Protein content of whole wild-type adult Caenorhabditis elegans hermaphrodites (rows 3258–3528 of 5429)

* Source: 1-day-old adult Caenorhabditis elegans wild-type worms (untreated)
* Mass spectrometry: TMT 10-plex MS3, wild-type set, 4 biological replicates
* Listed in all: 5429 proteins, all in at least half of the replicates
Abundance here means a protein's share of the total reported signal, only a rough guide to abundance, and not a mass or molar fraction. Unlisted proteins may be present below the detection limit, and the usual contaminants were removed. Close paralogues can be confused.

gene,description,amount (ppm)
ile-2,Intracellular LEctin,60
C01G8.1,Uncharacterized protein,60
hxk-1,Phosphotransferase,60
frm-2,FERM domain (Protein4.1-ezrin-radixin-moesin) family,60
C39H7.1,non-specific serine/threonine protein kinase,59
gei-17,E3 SUMO-protein ligase gei-17,59
Y39A1A.21,ATP synthase subunit C lysine N-methyltransferase,59
rnp-1,RNA-binding protein rnp-1,59
C03C11.1,Collagen triple helix repeat protein,59
CELE_Y7A9A.1,Gamma-glutamyltranspeptidase 1,59
CELE_Y116A8C.10,Rab-like protein 3,59
unc-115,Actin-binding lim zn-finger protein limatin involved in axon guidance,59
CELE_F58E6.5,Major sperm protein,59
mboa-7,Membrane-bound acylglycerophosphatidylinositol O-acyltransferase mboa-7,59
dnj-1,DnaJ homolog subfamily B member 1,59
C09E7.7,RING-type domain-containing protein,59
hoe-1,Zinc phosphodiesterase ELAC protein 2 homolog,59
atg-9,Autophagy-related protein 9,59
ule-2,Uterine Lumin Expressed/locailized,59
C12D12.1,IgGFc_binding domain-containing protein,59
ncx-2,Na/Ca eXchangers,59
him-10,Kinetochore protein Nuf2 homolog,59
CELE_T23E7.2,Aggrecan core protein,59
CELE_E01B7.2,Uncharacterized protein,59
C52B11.5,NF-kappa-B inhibitor-interacting Ras-like protein 1,59
C16C2.4,BSD domain-containing protein,59
CELE_Y71F9AL.1,tRNA (guanine(10)-N(2))-methyltransferase TRMT11,59
pamn-1,Probable peptidyl-glycine alpha-amidating monooxygenase pamn-1,59
taf-6.2,TAF (TBP-associated transcription factor) family,59
mtm-9,Myotubularin-related protein 9,59
Y45F10C.4,UPF0375 protein Y45F10C.4,59
CELE_T28A11.2,T20D4.11-like domain-containing protein,59
fath-1,Fatty acid 2-hydroxylase,59
perm-5,PERMeable eggshell,59
unc-96,CRE-UNC-96 protein,58
CELE_W05B5.1,Uncharacterized protein,58
mlc-7,Myosin Light Chain,58
C09E8.1,Sodium-and chloride-dependent glycine transporter 2,58
glrx-21,Glutaredoxin domain-containing protein,58
atg-3,Autophagy-related protein 3,58
ugt-48,Putative UDP-glucuronosyltransferase ugt-48,58
tpa-1,Protein kinase C-like 1,58
3E324,WD repeat-containing protein 55,58
rme-6,Receptor-mediated endocytosis protein 6,58
cpf-1,Cleavage and Polyadenylation Factor,58
C02B10.4,RRM domain-containing protein,58
eri-1,3'-5' exonuclease eri-1,58
CELE_R02F11.3,Cation efflux protein cytoplasmic domain-containing protein,58
laat-1,Lysosomal amino acid transporter 1,58
CELE_Y48E1B.3,Geranylgeranyl transferase type-1 subunit beta,58
F54F2.7,Uncharacterized protein F54F2.7,58
CELE_F16H6.10,FTH domain-containing protein,58
CELE_T27A3.7,Phorbol-ester/DAG-type domain-containing protein,58
cps-6,"Endonuclease G, mitochondrial",58
madd-3,Probable dual specificity protein kinase madd-3,58
skpo-3,ShK domain and PerOxidase domain containing protein,58
unc-25,Glutamic acid decarboxylase,58
nhr-10,Nuclear hormone receptor family member nhr-10,58
CELE_Y51F10.3,EGF-like domain-containing protein,58
trx-4,Thioredoxin,58
CELE_Y75B8A.25,RanBD1 domain-containing protein,58
CELE_W09D10.1,Arf-GAP domain-containing protein,58
F10B5.2,Protein AAR2 homolog,58
CELE_T04C4.1,UDENN FNIP1/2-type domain-containing protein,58
col-93,COLlagen,58
CELE_Y48A6B.7,CMP/dCMP-type deaminase domain-containing protein,57
tth-1,Thymosin beta,57
col-14,Cuticle collagen 14,57
apd-3,AP-3 complex subunit delta,57
dod-24,Downstream Of DAF-16 (Regulated by DAF-16),57
eif-2Bgamma,Translation initiation factor eIF2B subunit gamma,57
ent-1,Equilibrative Nucleoside Transporter,57
cyb-3,G2/mitotic-specific cyclin-B3,57
CELE_F57B10.8,Activator of basal transcription 1,57
Y53F4B.39,Beta-lactamase-like protein 2 homolog,57
dph-2,2-(3-amino-3-carboxypropyl)histidine synthase subunit 2,57
lbp-7,Fatty acid-binding protein homolog 7,57
fhod-1,Formin HOmology Domain,57
Y71F9B.2,"Phosphatidate cytidylyltransferase, mitochondrial",57
CELE_F26E4.2,Tnp_DDE_dom domain-containing protein,57
CELE_ZK973.9,SS18 N-terminal domain-containing protein,57
vps-33.1,Vacuolar protein sorting-associated protein 33A,57
CELE_T23G11.7,Vacuolar protein sorting-associated protein VTA1 homolog,57
perm-3,ER membrane protein complex subunit 4,57
let-92,Serine/threonine-protein phosphatase 2A catalytic subunit,57
rnp-8,RNP (RRM RNA binding domain) containing,57
tsp-8,Tetraspanin,57
CELE_K06A9.1,VWFA domain-containing protein,57
cya-1,G2/mitotic-specific cyclin-A1,57
TFIIE-beta,Transcription initiation factor IIE subunit beta,57
CELE_T07H6.1,Carboxylesterase type B domain-containing protein,56
dod-18,Downstream Of DAF-16 (Regulated by DAF-16),56
sluh-7,Pre-mRNA-splicing factor SLU7,56
mrpl-18,Large ribosomal subunit protein uL18m,56
grl-5,GRound-Like (Grd related),56
CELE_ZK105.1,T20D4.11-like domain-containing protein,56
CELE_ZC374.2,Fibronectin type-III domain-containing protein,56
CELE_H20J04.4,RNA helicase,56
meg-1,Protein meg-1,56
C53D6.7,Galectin,56
pid-2,Protein pid-2,56
CELE_Y47G6A.33,C6 domain-containing protein,56
inx-13,Innexin,56
rsp-4,"Probable splicing factor, arginine/serine-rich 4",56
C04F12.1,Piwi domain-containing protein,56
mans-1,"alpha-1,2-Mannosidase",56
C29H12.2,Sugar phosphate transporter domain-containing protein,56
CELE_F56F11.4,AAA+ ATPase domain-containing protein,56
mog-3,Masculinisation Of Germline,56
ppk-2,PIP Kinase,56
CELE_D1086.6,DUF19 domain-containing protein,56
zyg-8,Serine/threonine-protein kinase zyg-8,56
C08B11.9,Uncharacterized protein C08B11.9,56
B0205.10,Uncharacterized protein,56
H14A12.3,Protein rogdi homolog,56
hsp-25,Heat Shock Protein,56
C45E5.1,Glycerol-3-phosphate phosphatase,56
mel-46,ATP-dependent RNA helicase,56
C02D5.2,GILT-like protein C02D5.2,55
mut-16,MUTator,55
ari-1.1,E3 ubiquitin-protein ligase ari-1.1,55
CELE_F22G12.5,PH domain-containing protein,55
hum-2,"Heavy chain, Unconventional Myosin",55
algn-1,"Asparagine Linked Glycosylation (ALG) homolog, Nematode",55
B0310.1,Uncharacterized protein B0310.1,55
paf-2,Platelet-activating factor acetylhydrolase homolog 2,55
C02B10.3,EGF-like domain-containing protein C02B10.3,55
slc-25a46,SLC (SoLute Carrier) homolog,55
glo-1,Gut granule LOss,55
CELE_T12G3.4,Strictosidine synthase conserved region domain-containing protein,55
CELE_R09F10.1,Papain family cysteine protease,55
CELE_T20F5.6,RING-type domain-containing protein,55
cyk-3,Ubiquitin carboxyl-terminal hydrolase cyk-3,55
CELE_Y92H12BL.4,MTTase N-terminal domain-containing protein,55
hex-2,Hexosaminidase,55
tads-1,Temporal Asymmetry between Division of Sister cells,55
bath-40,BTB and MATH domain-containing protein 40,55
CELE_H21P03.2,Non-structural maintenance of chromosomes element 4,55
CELE_ZC8.6,Phosphatidylinositol 4-kinase type 2,55
ung-1,Uracil-DNA glycosylase,55
CELE_Y48A6C.4,Pre-rRNA-processing protein Ipi1 N-terminal domain-containing protein,55
tofu-1,Schlafen-like protein 1,54
CELE_Y39A1A.20,Uncharacterized protein,54
ppk-1,PIP Kinase,54
tag-340,START domain-containing protein,54
gut-2,U6 snRNA-associated Sm-like protein LSm2,54
hpo-35,PB1 domain-containing protein,54
CELE_W07G4.5,RILP-like protein 1,54
C15H9.4,Transmembrane and coiled-coil domains protein 2,54
rga-4,Rho GTPase Activating protein,54
CELE_Y71H2AM.3,E3 ubiquitin-protein ligase E3D,54
CELE_F28C1.1,Suppressor of white apricot N-terminal domain-containing protein,54
btb-20,BTB (Broad/complex/Tramtrack/Bric a brac) domain protein,54
bed-2,BED-type zinc finger putative transcription factor,54
sin-3,Paired amphipathic helix protein sin-3,54
CELE_F33A8.6,PPM-type phosphatase domain-containing protein,54
CELE_K05F1.9,Major sperm protein,54
dgat-2,Acyl-CoA:DiacylGlycerol AcylTransferase,54
ncap-1,NeCAP (NECAP) endocytosis associated protein homolog,54
CELE_F26A3.1,Lipid droplet-associated hydrolase,54
nduf-6,"Probable NADH dehydrogenase [ubiquinone] iron-sulfur protein 6, mitochondrial",54
ric-3,Resistance to inhibitors of cholinesterase protein 3,54
Y110A7A.11,Vesicle transport protein USE1,54
CELE_Y38A10A.7,N-alpha-acetyltransferase 40,54
algn-8,"Dolichyl pyrophosphate Glc1Man9GlcNAc2 alpha-1,3-glucosyltransferase",54
CELE_D2030.3,Fanconi anemia group I protein,54
C16D9.4,"Alpha-1,6-mannosyl-glycoprotein 2-beta-N-acetylglucosaminyltransferase",54
akt-1,Serine/threonine-protein kinase akt-1,54
msa-1,Microfilaria Surface-Associated protein,54
B0464.6,Uncharacterized protein B0464.6,54
rpb-11,Probable DNA-directed RNA polymerase II subunit RPB11,53
rheb-1,GTP-binding protein Rheb homolog 1,53
tra-3,Calpain-5,53
klp-16,Kinesin-like protein,53
CELE_F10D11.6,BPI1 domain-containing protein,53
CELE_Y43F8C.7,ER membrane protein complex subunit 10,53
vps-36,Related to yeast Vacuolar Protein Sorting factor,53
egl-3,Neuroendocrine convertase 2,53
mut-7,Exonuclease mut-7,53
CELE_R09E12.9,DUF4440 domain-containing protein,53
ipp-5,"Probable type I inositol 1,4,5-trisphosphate 5-phosphatase",53
CELE_Y34D9A.3,THO complex subunit 2,53
CELE_T03F7.7,CRAL-TRIO domain-containing protein,53
CELE_Y54E5A.7,B30.2/SPRY domain-containing protein,53
glb-1,Globin-like protein,53
acl-1,Putative 1-acyl-sn-glycerol-3-phosphate acyltransferase acl-1,53
CELE_M4.1,FHA domain-containing protein,53
C24H11.5,Gem-associated protein 7,53
CELE_F56G4.4,U1-type domain-containing protein,53
CELE_K11D2.5,Mitochondrial transcription termination factor family protein,53
lon-3,Cuticle collagen lon-3,53
cyn-4,Peptidyl-prolyl cis-trans isomerase 4,53
orc-4,ORC (Origin Recognition Complex) subunit,52
atg-13,Autophagy-related protein 13 homolog,52
glh-3,ATP-dependent RNA helicase glh-3,52
nlp-36,Neuropeptide-like peptide 36,52
elpc-3,Elongator complex protein 3,52
sta-1,Signal transducer and activator of transcription 1,52
hpo-5,GPI transamidase component PIG-S,52
CELE_Y76B12C.3,Selenoprotein F,52
CELE_F21F3.6,DUF4149 domain-containing protein,52
CELE_Y17G7B.17,Myeloid leukemia factor,52
sumv-2,Protein sumv-2,52
CELE_ZK973.1,S1 motif domain-containing protein,52
ssl-1,Helicase ssl-1,52
Y73F4A.1,DOMON domain-containing protein Y73F4A.1,52
CELE_F25H8.2,H/ACA ribonucleoprotein complex non-core subunit NAF1,52
plk-1,Serine/threonine-protein kinase plk-1,52
mtrf-1L,"Probable peptide chain release factor 1, mitochondrial",52
ham-3,SWI/SNF chromatin-remodeling accessory subunit 1,52
lys-1,Lysozyme-like protein 1,52
comt-5,Catechol-O-MethylTransferase family,52
selt-1.1,Thioredoxin reductase-like selenoprotein T homolog selt-1.1,52
CELE_Y51H7C.7,Nuclear nucleic acid-binding protein C1D,52
fbxa-101,F-box A protein,52
unc-40,Netrin receptor unc-40,52
C30H6.8,protein-disulfide reductase,52
CELE_Y43F8B.2,GSKIP domain-containing protein,52
C15C6.3,YTH domain-containing protein,52
CELE_ZK973.11,Thioredoxin domain-containing protein,52
spp-2,SaPosin-like Protein family,52
CELE_K07E3.1,Bromo domain-containing protein,52
CELE_Y48G1C.10,Myotubularin phosphatase domain-containing protein,52
pde-3,Phosphodiesterase,52
glf-1,"GaLactoFuranose synthesis (UGM, UDP-galactopyranose mutase)",52
prpf-4,Vertebrate Pre-mRNA Processing Factor,52
C29F7.2,CHK kinase-like domain-containing protein,52
ctg-2,CRAL/TRIO and GOLD domain containing,52
CELE_F25B4.5,Pre-mRNA-processing factor 39,51
algn-11,"GDP-Man:Man(3)GlcNAc(2)-PP-Dol alpha-1,2-mannosyltransferase",51
rsp-7,"Probable splicing factor, arginine/serine-rich 7",51
grd-6,GRounDhog (Hedgehog-like family),51
atg-2,Autophagy-related protein 2,51
lbp-4,Fatty acid-binding protein homolog 4,51
B0001.2,Uncharacterized protein,51
CELE_F52G2.3,RSD-2 N-terminal domain-containing protein,51
spin-1,SPINster (Drosophila lysosomal permease) homolog,51
hpo-6,CUB_2 domain-containing protein,51
klp-15,Kinesin-like protein,51
clec-41,C-type LECtin,51
CELE_K08F4.3,Translocon-associated protein subunit beta,51
rmd-1,Regulator of microtubule dynamics protein 1,51
grd-5,GRounDhog (Hedgehog-like family),51
CELE_K03H1.7,Ovule protein,51
thn-2,THaumatiN family,51
hid-1,HID-1,51
CELE_F26G1.1,VPS35 endosomal protein sorting factor-like,51
frm-5.1,FERM domain (Protein4.1-ezrin-radixin-moesin) family,51
CELE_Y38E10A.17,DUF3945 domain-containing protein,51
cpsf-3,Cleavage and Polyadenylation Specificity Factor,51
CELE_H03A11.2,NLPC_P60 domain-containing protein,51
ife-4,Eukaryotic translation initiation factor 4E-4,51
sir-2.4,NAD-dependent protein deacetylase sir-2.4,51
klc-1,Kinesin Light Chain,51
unc-26,Synaptojanin,51
sdz-8,SKN-1 Dependent Zygotic transcript,50
C02B10.6,Protein-tyrosine-phosphatase,50
sax-2,Sensory AXon guidance,50
perm-4,PERMeable eggshell,50
aman-3,Alpha-mannosidase,50
sqst-1,SeQueSTosome related,50
B0564.2,Fe2OG dioxygenase domain-containing protein,50
CELE_T10G3.3,Abnormal cell migration protein 18-like fibronectin type I domain-containing protein,50
CELE_Y62E10A.6,"NADPH:adrenodoxin oxidoreductase, mitochondrial",50
ttr-41,TransThyretin-Related family domain,50
mboa-2,O-acyltransferase,50
CELE_F09E5.7,PI31_Prot_N domain-containing protein,50
pph-4.1,Serine/threonine-protein phosphatase 4 catalytic subunit 1,50
CELE_F55A12.5,Telomere_reg-2 domain-containing protein,50
mdt-9,Guanine nucleotide exchange factor MSS4,50
ubxn-4,UBX domain-containing protein 4,50